Title: TUBG1, Tubulin gamma-1 chain, Bos taurus [Q0VCD2]

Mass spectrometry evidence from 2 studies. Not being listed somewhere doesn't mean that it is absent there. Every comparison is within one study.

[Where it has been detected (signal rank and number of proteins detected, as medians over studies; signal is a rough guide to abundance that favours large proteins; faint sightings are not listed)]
- MDBK cells (Bos taurus with Caprine alphaherpesvirus 1)  rank 1400 of 3100 (1 study)
- MDBK cells  rank 1600 of 3100 (1 study)
- myoblasts  rank 2100 of 4800 (1 study)